# Staphylococcus aureus SAUSA300_1976 (Probable succinyl-diaminopimelate desuccinylase)

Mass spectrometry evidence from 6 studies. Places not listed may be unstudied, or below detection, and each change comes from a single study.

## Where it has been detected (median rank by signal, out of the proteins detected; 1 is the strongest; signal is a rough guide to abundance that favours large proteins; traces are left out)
  cultured cells [no. 1000 of 1700 (4 studies, 470 to 1300)]

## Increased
  500 µM 2,2-dipyridyl (6 h) vs untreated — Staphylococcus aureus USA300 LAC wild-type cells grown in TSB — 1.6-fold (n=3)
  6 h vs 3 h of growth — cells of Staphylococcus aureus USA300 LAC grown in TSB — 2.8-fold (n=4)
  16 h vs 3 h of growth — cells of Staphylococcus aureus USA300 LAC grown in TSB — 7-fold (n=4)
  6 h vs 3 h of growth — secreted proteins from Staphylococcus aureus USA300 LAC cultures grown in TSB — 9.9-fold (n=4)
  16 h vs 3 h of growth — secreted proteins from Staphylococcus aureus USA300 LAC cultures grown in TSB — 5.4-fold (n=4)
  cefazolin (16 µg/mL) vs untreated — Staphylococcus aureus USA300 JE2 cultures in BHI broth — 2.1-fold (n=3)
  growth in milk vs growth on BHI — Staphylococcus aureus JE2 (MRSA) cultures grown on agar — 4.3-fold (n=5)
  growth in milk vs growth on bovine serum — Staphylococcus aureus JE2 (MRSA) cultures grown on agar — 6.6-fold (n=5)

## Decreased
  6 µM L15 (5 h) vs DMSO — Staphylococcus aureus USA300 Lac (JE2) cells — 2.9-fold (n=4)